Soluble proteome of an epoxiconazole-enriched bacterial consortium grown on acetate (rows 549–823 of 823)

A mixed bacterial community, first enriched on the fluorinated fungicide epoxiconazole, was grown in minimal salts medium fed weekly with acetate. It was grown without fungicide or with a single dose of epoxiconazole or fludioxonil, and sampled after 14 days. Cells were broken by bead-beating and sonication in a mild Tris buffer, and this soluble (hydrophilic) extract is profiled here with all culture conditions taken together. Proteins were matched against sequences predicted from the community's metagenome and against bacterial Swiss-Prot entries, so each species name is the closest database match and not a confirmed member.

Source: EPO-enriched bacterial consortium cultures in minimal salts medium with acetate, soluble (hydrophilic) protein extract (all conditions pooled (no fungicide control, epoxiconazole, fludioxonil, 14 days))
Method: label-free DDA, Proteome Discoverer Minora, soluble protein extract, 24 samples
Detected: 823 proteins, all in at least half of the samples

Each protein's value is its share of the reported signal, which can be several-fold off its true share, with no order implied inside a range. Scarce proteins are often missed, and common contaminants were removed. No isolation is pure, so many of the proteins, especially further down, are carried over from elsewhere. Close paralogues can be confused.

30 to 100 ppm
gene,description,organism,usual location
alr,Alanine racemase,Methylibium petroleiphilum,
argB,Acetylglutamate kinase,Methylobacillus flagellatus,cytoplasm
argG,Argininosuccinate synthase,Methylobacillus flagellatus,cytoplasm
argH,Argininosuccinate lyase,Methylobacillus flagellatus,cytoplasm
atpA,ATP synthase subunit alpha,Nitratidesulfovibrio vulgaris,cell inner membrane
atpA,ATP synthase subunit alpha,Parvibaculum lavamentivorans,cell inner membrane
atpA,ATP synthase subunit alpha,Colwellia psychrerythraea,cell inner membrane
atpD,ATP synthase subunit beta,Acidithiobacillus ferridurans,cell inner membrane
atpD,ATP synthase subunit beta,Clostridium acetobutylicum,cell membrane
atpG,ATP synthase gamma chain,Paraburkholderia phytofirmans,cell inner membrane
cheB1,Protein-glutamate methylesterase/protein-glutamine glutaminase 1,Albidiferax ferrireducens,cytoplasm
clpX,ATP-dependent Clp protease ATP-binding subunit ClpX,Cereibacter sphaeroides,
clpX,ATP-dependent Clp protease ATP-binding subunit ClpX,Chlorobaculum tepidum,
cysS,Cysteine--tRNA ligase,Acidovorax sp.,cytoplasm
dhaa,3-hydroxy-D-aspartate aldolase,Paracoccus denitrificans,
dnaJ,Chaperone protein DnaJ,Burkholderia thailandensis,cytoplasm
dnaK,Chaperone protein DnaK,Lactococcus lactis,
dnaK,Chaperone protein DnaK,Chlorobium phaeobacteroides,
eno,Enolase,Methylorubrum populi,cytoplasm and secreted
floA,Flotillin-like protein FloA,Alkaliphilus oremlandii,cell membrane and membrane raft
fmt,Methionyl-tRNA formyltransferase,Polaromonas naphthalenivorans,
ftsH,ATP-dependent zinc metalloprotease FtsH,Clostridium novyi,cell membrane
gatB,Aspartyl/glutamyl-tRNA(Asn/Gln) amidotransferase subunit B,Campylobacter jejuni,
glnA,Glutamine synthetase,Rhizobium leguminosarum,cytoplasm
glpK,Glycerol kinase,Corynebacterium kroppenstedtii,
glpK,Glycerol kinase,Staphylococcus aureus,
glpK,Glycerol kinase,Aeromonas hydrophila,
glpK2,Glycerol kinase 2,Clostridium tetani,
glyA,Serine hydroxymethyltransferase,Dechloromonas aromatica,cytoplasm
groEL,Chaperonin GroEL,Granulibacter bethesdensis,cytoplasm
groEL,Chaperonin GroEL,Chromohalobacter salexigens,cytoplasm
groEL,Chaperonin GroEL,Porphyromonas gingivalis,cytoplasm
groEL,Chaperonin GroEL,Bordetella petrii,cytoplasm
groEL,Chaperonin GroEL,Parvibaculum lavamentivorans,cytoplasm
groEL1,Chaperonin GroEL 1,Renibacterium salmoninarum,cytoplasm
groES,Co-chaperonin GroES,Variovorax paradoxus,cytoplasm
hemE,Uroporphyrinogen decarboxylase,Delftia acidovorans,cytoplasm
hom,Homoserine dehydrogenase,Methylobacillus glycogenes,
htpG,Chaperone protein HtpG,Rhodopseudomonas palustris,cytoplasm
ilvC,Ketol-acid reductoisomerase (NADP(+)),Sulfurimonas denitrificans,
ilvD,Dihydroxy-acid dehydratase,Methylobacillus flagellatus,
infB,Translation initiation factor IF-2,Paracidovorax citrulli,cytoplasm
katG,Catalase-peroxidase,Azorhizobium caulinodans,
leuA,2-isopropylmalate synthase,Aliarcobacter butzleri,cytoplasm
leuD,3-isopropylmalate dehydratase small subunit,Delftia acidovorans,
lldD,L-lactate dehydrogenase,Xanthomonas oryzae,cell inner membrane
lon,Lon protease,Azospirillum brasilense,cytoplasm
mch,Methenyltetrahydromethanopterin cyclohydrolase,Methylophilus methylotrophus,cytoplasm
mdh,Malate dehydrogenase,Cupriavidus taiwanensis,
metK,S-adenosylmethionine synthase,Rhodospirillum centenum,cytoplasm
napA,Periplasmic nitrate reductase,Dechloromonas aromatica,periplasm
ndk,Nucleoside diphosphate kinase,Methylobacillus flagellatus,cytoplasm
nuoD,NADH-quinone oxidoreductase subunit D,Nitrosospira multiformis,cell inner membrane
nuoD,NADH-quinone oxidoreductase subunit D,Rhizobium johnstonii,cell inner membrane
obg,GTPase Obg,Delftia acidovorans,cytoplasm
PA2634,Isocitrate lyase,Pseudomonas aeruginosa,
pckG,Phosphoenolpyruvate carboxykinase [GTP],Paraburkholderia phymatum,cytoplasm
phaB,Acetoacetyl-CoA reductase,Cupriavidus necator,cytoplasm
pheS,Phenylalanine--tRNA ligase alpha subunit,Methylobacillus flagellatus,cytoplasm
proS,Proline--tRNA ligase,Methylobacillus flagellatus,cytoplasm
purA,Adenylosuccinate synthetase,Methylobacillus flagellatus,cytoplasm
rho,Transcription termination factor Rho,Rickettsia typhi,
ribH,"6,7-dimethyl-8-ribityllumazine synthase",Aliarcobacter butzleri,
rplQ,Large ribosomal subunit protein bL17,Alcanivorax borkumensis,
rplV,Large ribosomal subunit protein uL22,Stutzerimonas stutzeri,
rpoB,DNA-directed RNA polymerase subunit beta,Methylibium petroleiphilum,
rpoB,DNA-directed RNA polymerase subunit beta,Polynucleobacter asymbioticus,
rpoD,RNA polymerase sigma factor RpoD,Pseudomonas protegens,cytoplasm
rpsA,Small ribosomal subunit protein bS1,Pseudomonas aeruginosa,
rpsD,Small ribosomal subunit protein uS4,Acetivibrio thermocellus,
rpsT,Small ribosomal subunit protein bS20,Acidovorax ebreus,
secA,Protein translocase subunit SecA,Aliarcobacter butzleri,cell inner membrane and cytoplasm
secA,Protein translocase subunit SecA,Variovorax paradoxus,cell inner membrane and cytoplasm
smpB,SsrA-binding protein,Acidovorax sp.,cytoplasm
sucC,Succinate--CoA ligase [ADP-forming] subunit beta,Ectopseudomonas mendocina,
thrS,Threonine--tRNA ligase,Paracidovorax citrulli,cytoplasm
tolB,Tol-Pal system protein TolB,Methylobacillus flagellatus,periplasm
tuf,Elongation factor Tu,Blochmanniella pennsylvanica,cytoplasm
tuf,Elongation factor Tu,Caldicellulosiruptor bescii,cytoplasm
tuf1,Elongation factor Tu,Geobacter sulfurreducens,cytoplasm

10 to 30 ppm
gene,protein,matched species,usual location
acnB,Aconitate hydratase B,Helicobacter pylori,
adk,Adenylate kinase,Polynucleobacter necessarius,cytoplasm
ahcY,Adenosylhomocysteinase,Bartonella henselae,cytoplasm
alaS,Alanine--tRNA ligase,Methylobacillus flagellatus,cytoplasm
atpA,ATP synthase subunit alpha,Stutzerimonas stutzeri,cell inner membrane
atpA,ATP synthase subunit alpha,Solidesulfovibrio magneticus,cell inner membrane
atpA,ATP synthase subunit alpha,Stenotrophomonas maltophilia,cell membrane
atpA,ATP synthase subunit alpha,Parabacteroides distasonis,cell inner membrane
atpD,ATP synthase subunit beta,Ruegeria pomeroyi,cell inner membrane
atpD,ATP synthase subunit beta,Magnetococcus marinus,cell inner membrane
atpD,ATP synthase subunit beta,Rhodopseudomonas palustris,cell inner membrane
atpD,ATP synthase subunit beta,Syntrophobacter fumaroxidans,cell inner membrane
atpD,ATP synthase subunit beta,Stutzerimonas stutzeri,cell inner membrane
atpD,ATP synthase subunit beta,Nitratidesulfovibrio vulgaris,cell inner membrane
atpD,ATP synthase subunit beta,Cellulophaga lytica,cell membrane
atpD,ATP synthase subunit beta,Desulfotalea psychrophila,cell inner membrane
carB,Carbamoyl phosphate synthase large chain,Salmonella typhimurium,
carB,Carbamoyl phosphate synthase large chain,Neisseria meningitidis,
ccoP,Cbb3-type cytochrome c oxidase subunit CcoP,Azospirillum sp.,cell inner membrane
clpX,ATP-dependent Clp protease ATP-binding subunit ClpX,Xanthobacter autotrophicus,
cysD,Sulfate adenylyltransferase subunit 2,Aliarcobacter butzleri,
dcd,dCTP deaminase,Nitrosospira multiformis,
dcd,dCTP deaminase,Chromobacterium violaceum,
der,GTPase Der,Albidiferax ferrireducens,
dnaK,Chaperone protein DnaK,Azoarcus sp.,
dnaK,Chaperone protein DnaK,Herminiimonas arsenicoxydans,
dnaK,Chaperone protein DnaK,Methylobacterium radiotolerans,
dnaK,Chaperone protein DnaK,Desulfotalea psychrophila,
dnaK,Chaperone protein DnaK,Rhodopseudomonas palustris,
eno,Enolase,Neisseria meningitidis,cytoplasm and secreted
eno,Enolase,Clostridium botulinum,cytoplasm and secreted
eno,Enolase,Brucella melitensis,cytoplasm and secreted
fbp,"Fructose-1,6-bisphosphatase class 1",Ralstonia pickettii,cytoplasm
folD,Bifunctional protein FolD,Aliarcobacter butzleri,
frr,Ribosome-recycling factor,Paracidovorax citrulli,cytoplasm
ftsH,ATP-dependent zinc metalloprotease FtsH,Staphylococcus haemolyticus,cell membrane
fumC,Fumarate hydratase class II,Mesorhizobium japonicum,cytoplasm
fusA,Elongation factor G,Brucella melitensis,cytoplasm
fusA,Elongation factor G,Rickettsia akari,cytoplasm
fusA,Elongation factor G,Rhizobium rhizogenes,cytoplasm
gatB,Aspartyl/glutamyl-tRNA(Asn/Gln) amidotransferase subunit B,Methylobacillus flagellatus,
glcB,Malate synthase G,Bordetella bronchiseptica,cytoplasm
glmM,Phosphoglucosamine mutase,Methylobacillus flagellatus,
glmM,Phosphoglucosamine mutase,Caulobacter vibrioides,
glmS,Glutamine--fructose-6-phosphate aminotransferase [isomerizing],Xanthomonas campestris,cytoplasm
glmU,Bifunctional protein GlmU,Paracidovorax citrulli,cytoplasm
glpK,Glycerol kinase,Haemophilus influenzae,
glyA,Serine hydroxymethyltransferase,Shewanella baltica,cytoplasm
glyA,Serine hydroxymethyltransferase,Rhizobium johnstonii,cytoplasm
groEL,Chaperonin GroEL,Idiomarina loihiensis,cytoplasm
groEL,Chaperonin GroEL,Xanthomonas campestris,cytoplasm
groEL,Chaperonin GroEL,Oleidesulfovibrio alaskensis,cytoplasm
groEL,Chaperonin GroEL,Paramagnetospirillum magneticum,cytoplasm
groEL2,Chaperonin GroEL 2,Mycolicibacterium vanbaalenii,secreted and capsule
groES,Co-chaperonin GroES,Pseudomonas aeruginosa,cytoplasm
groES,Co-chaperonin GroES,Bordetella bronchiseptica,cytoplasm
guaA,GMP synthase [glutamine-hydrolyzing],Pseudomonas putida,
hfq,RNA-binding protein Hfq,Granulibacter bethesdensis,
hfq,RNA-binding protein Hfq,Azotobacter vinelandii,
hisA,1-(5-phosphoribosyl)-5-[(5-phosphoribosylamino)methylideneamino] imidazole-4-carboxamide isomerase,Methylobacillus flagellatus,cytoplasm
hisF,Imidazole glycerol phosphate synthase subunit HisF,Cupriavidus pinatubonensis,cytoplasm
hisS,Histidine--tRNA ligase,Cupriavidus pinatubonensis,cytoplasm
htpG,Chaperone protein HtpG,Rickettsia typhi,cytoplasm
htpG,Chaperone protein HtpG,Aliarcobacter butzleri,cytoplasm
htpG1,Chaperone protein HtpG,Methylobacillus flagellatus,cytoplasm
ilvC,Ketol-acid reductoisomerase (NADP(+)),Azorhizobium caulinodans,
ilvC,Ketol-acid reductoisomerase (NADP(+)),Stutzerimonas stutzeri,
iscS,Cysteine desulfurase IscS,Dechloromonas aromatica,cytoplasm
kdsA,2-dehydro-3-deoxyphosphooctonate aldolase,Delftia acidovorans,cytoplasm
lepA,Elongation factor 4,Delftia acidovorans,cell inner membrane
leuA,2-isopropylmalate synthase,Thiobacillus denitrificans,cytoplasm
leuA,2-isopropylmalate synthase,Leptothrix cholodnii,cytoplasm
lexA,LexA repressor,Acidovorax ebreus,
lldD,L-lactate dehydrogenase,Allorhizobium ampelinum,cell inner membrane
mdh,Malate dehydrogenase,Beijerinckia indica,
metK,S-adenosylmethionine synthase,Novosphingobium aromaticivorans,cytoplasm
mnmG,tRNA uridine 5-carboxymethylaminomethyl modification enzyme MnmG,Acidovorax sp.,cytoplasm
msbA,ATP-dependent lipid A-core flippase,Methylobacillus flagellatus,cell inner membrane
ndk,Nucleoside diphosphate kinase,Coxiella burnetii,cytoplasm
obg,GTPase Obg,Polaromonas naphthalenivorans,cytoplasm
P12335,Azurin iso-2,Methylomonas sp.,periplasm
pnp,Polyribonucleotide nucleotidyltransferase,Marinomonas sp.,cytoplasm
proA,Gamma-glutamyl phosphate reductase,Acidovorax ebreus,cytoplasm
pyrB,Aspartate carbamoyltransferase catalytic subunit,Polaromonas naphthalenivorans,
pyrD,Dihydroorotate dehydrogenase (quinone),Methylobacillus flagellatus,cell membrane
recA,Protein RecA,Aliarcobacter butzleri,cytoplasm
recA,Protein RecA,Coxiella burnetii,cytoplasm
rho,Transcription termination factor Rho,Allochromatium vinosum,
rplA,Large ribosomal subunit protein uL1,Ectopseudomonas mendocina,
rplB,Large ribosomal subunit protein uL2,Pseudomonas fluorescens,
rplC,Large ribosomal subunit protein uL3,Methylibium petroleiphilum,
rplI,Large ribosomal subunit protein bL9,Methylobacillus flagellatus,
rplJ,Large ribosomal subunit protein uL10,Agrobacterium fabrum,
rplN,Large ribosomal subunit protein uL14,Cupriavidus necator,
rplP,Large ribosomal subunit protein uL16,Burkholderia ambifaria,
rplS,Large ribosomal subunit protein bL19,Rhizobium meliloti,
rplV,Large ribosomal subunit protein uL22,Variovorax paradoxus,
rpoA,DNA-directed RNA polymerase subunit alpha,Bradyrhizobium sp.,
rpoA,DNA-directed RNA polymerase subunit alpha,Stenotrophomonas maltophilia,
rpoA,DNA-directed RNA polymerase subunit alpha,Methylocella silvestris,
rpoB,DNA-directed RNA polymerase subunit beta,Streptococcus equi,
rpoB,DNA-directed RNA polymerase subunit beta,Albidiferax ferrireducens,
rpoB,DNA-directed RNA polymerase subunit beta,Brucella suis,
rpoC,DNA-directed RNA polymerase subunit beta',Sulfurovum sp.,
rpoC,DNA-directed RNA polymerase subunit beta',Chromobacterium violaceum,
rpsA,Small ribosomal subunit protein bS1,Rhizobium meliloti,
rpsD,Small ribosomal subunit protein uS4,Paracoccus denitrificans,
rpsE,Small ribosomal subunit protein uS5,Nitrosospira multiformis,
rpsG,Small ribosomal subunit protein uS7,Xanthomonas euvesicatoria,
rpsH,Small ribosomal subunit protein uS8,Burkholderia lata,
rpsI,Small ribosomal subunit protein uS9,Flavobacterium psychrophilum,
rpsK,Small ribosomal subunit protein uS11,Pseudoalteromonas atlantica,
rpsM,Small ribosomal subunit protein uS13,Methylibium petroleiphilum,
rpsU,Small ribosomal subunit protein bS21,Methylobacillus flagellatus,
sat,Sulfate adenylyltransferase,Thiobacillus denitrificans,
secA,Protein translocase subunit SecA,Xanthomonas oryzae,cell inner membrane and cytoplasm
serC,Phosphoserine aminotransferase,Paracidovorax citrulli,cytoplasm
serS,Serine--tRNA ligase,Albidiferax ferrireducens,cytoplasm
sucC,Succinate--CoA ligase [ADP-forming] subunit beta,Polaromonas sp.,
sucD,Succinate--CoA ligase [ADP-forming] subunit alpha,Pseudomonas aeruginosa,
thrS,Threonine--tRNA ligase,Bordetella bronchiseptica,cytoplasm
trpB,Tryptophan synthase beta chain,Methylobacillus flagellatus,
tuf,Elongation factor Tu,Nitratiruptor sp.,cytoplasm
tuf,Elongation factor Tu,Desulfitobacterium hafniense,cytoplasm
tuf,Elongation factor Tu,Stigmatella aurantiaca,cytoplasm
tuf,Elongation factor Tu,Bradyrhizobium sp.,cytoplasm
tuf,Elongation factor Tu,Leuconostoc mesenteroides,cytoplasm
tuf1,Elongation factor Tu,Clostridium novyi,cytoplasm
tuf1,Elongation factor Tu,Alkalilimnicola ehrlichii,cytoplasm
tuf1,Elongation factor Tu,Hydrogenovibrio crunogenus,cytoplasm
ugpC,sn-glycerol-3-phosphate import ATP-binding protein UgpC,Bordetella avium,cell inner membrane
ureG,Urease accessory protein UreG,Albidiferax ferrireducens,cytoplasm

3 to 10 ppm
gene,description,organism,usual location
acsA,Acetyl-coenzyme A synthetase,Parvibaculum lavamentivorans,
adk,Adenylate kinase,Leptothrix cholodnii,cytoplasm
ahcY,Adenosylhomocysteinase,Polynucleobacter asymbioticus,cytoplasm
ahcY,Adenosylhomocysteinase,Nitratidesulfovibrio vulgaris,cytoplasm
atpA,ATP synthase subunit alpha,Bacillus cereus,cell membrane
atpA,ATP synthase subunit alpha,Syntrophobacter fumaroxidans,cell inner membrane
atpD,ATP synthase subunit beta,Methylibium petroleiphilum,cell inner membrane
atpG,ATP synthase gamma chain,Neisseria gonorrhoeae,cell inner membrane
atpG,ATP synthase gamma chain,Polynucleobacter necessarius,cell inner membrane
clpB,Chaperone protein ClpB,Photorhabdus laumondii,cytoplasm
clpB,Chaperone protein ClpB,Pseudomonas putida,cytoplasm
clpX,ATP-dependent Clp protease ATP-binding subunit ClpX,Desulfatibacillum aliphaticivorans,
clpX,ATP-dependent Clp protease ATP-binding subunit ClpX,Haemophilus ducreyi,
dnaA,Chromosomal replication initiator protein DnaA,Herminiimonas arsenicoxydans,cytoplasm
dnaK,Chaperone protein DnaK,Pseudomonas aeruginosa,
etfB,Electron transfer flavoprotein subunit beta,Pseudomonas aeruginosa,
fusA,Elongation factor G,Polynucleobacter asymbioticus,cytoplasm
fusA,Elongation factor G,Blochmanniella pennsylvanica,cytoplasm
fusA1,Elongation factor G 1,Cupriavidus metallidurans,cytoplasm
groEL,Chaperonin GroEL,Rhizobium leguminosarum,cytoplasm
groEL,Chaperonin GroEL,Halorhodospira halophila,cytoplasm
groEL,Chaperonin GroEL,Flavobacterium psychrophilum,cytoplasm
groEL,Chaperonin GroEL,Geotalea uraniireducens,cytoplasm
groEL,Chaperonin GroEL,Hydrogenovibrio crunogenus,cytoplasm
groEL2,Chaperonin GroEL 2,Rhizobium meliloti,cytoplasm
groEL2,Chaperonin GroEL 2,Burkholderia lata,cytoplasm
hprK,HPr kinase/phosphorylase,Polaromonas naphthalenivorans,
htpG,Chaperone protein HtpG,Shouchella clausii,cytoplasm
ilvD,Dihydroxy-acid dehydratase,Ruegeria sp.,
lepA,Elongation factor 4,Verminephrobacter eiseniae,cell inner membrane
mdh,Malate dehydrogenase,Rhodopseudomonas palustris,
metK,S-adenosylmethionine synthase,Methylobacillus flagellatus,cytoplasm
Mfla_2204,Putative phosphoenolpyruvate synthase regulatory protein,Methylobacillus flagellatus,
pnp,Polyribonucleotide nucleotidyltransferase,Pseudomonas paraeruginosa,cytoplasm
pyrH,Uridylate kinase,Janthinobacterium sp.,cytoplasm
recA,Protein RecA,Allorhizobium ampelinum,cytoplasm
rplA,Large ribosomal subunit protein uL1,Albidiferax ferrireducens,
rplC,Large ribosomal subunit protein uL3,Verminephrobacter eiseniae,
rpoB,DNA-directed RNA polymerase subunit beta,Sulfurimonas denitrificans,
rpoB,DNA-directed RNA polymerase subunit beta,Caldicellulosiruptor bescii,
rpoB,DNA-directed RNA polymerase subunit beta,Campylobacter lari,
rpoC,DNA-directed RNA polymerase subunit beta',Shewanella sp.,
secA,Protein translocase subunit SecA,Syntrophotalea carbinolica,cell inner membrane and cytoplasm
thcA,EPTC-inducible aldehyde dehydrogenase,Rhodococcus erythropolis,
thiC,Phosphomethylpyrimidine synthase,Novosphingobium aromaticivorans,
thiC,Phosphomethylpyrimidine synthase,Acidovorax sp.,
tuf,Elongation factor Tu,Afipia carboxidovorans,cytoplasm
tuf,Elongation factor Tu,Buchnera aphidicola,cytoplasm
tuf,Elongation factor Tu,Karelsulcia muelleri,cytoplasm
ubiB,Probable protein kinase UbiB,Delftia acidovorans,cell inner membrane

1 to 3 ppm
gene,description,matched species,usual location
ahcY,Adenosylhomocysteinase,Streptomyces coelicolor,cytoplasm
ahcY,Adenosylhomocysteinase,Agrobacterium fabrum,cytoplasm
atpD,ATP synthase subunit beta,Stenotrophomonas maltophilia,cell membrane
eno,Enolase,Paramagnetospirillum magneticum,cytoplasm and secreted
glyA1,Serine hydroxymethyltransferase 1,Burkholderia lata,cytoplasm
groEL,Chaperonin GroEL,Sodalis glossinidius,cytoplasm
hemL,"Glutamate-1-semialdehyde 2,1-aminomutase",Delftia acidovorans,cytoplasm
hisA,1-(5-phosphoribosyl)-5-[(5-phosphoribosylamino)methylideneamino] imidazole-4-carboxamide isomerase,Delftia acidovorans,cytoplasm
napA,Periplasmic nitrate reductase,Rhodopseudomonas palustris,periplasm
rpoB,DNA-directed RNA polymerase subunit beta,Vesicomyosocius okutanii,
tuf2,Elongation factor Tu 2,Rhodospirillum rubrum,cytoplasm
ubiB,Probable protein kinase UbiB,Chromobacterium violaceum,cell inner membrane
uvrB,UvrABC system protein B,Cupriavidus pinatubonensis,cytoplasm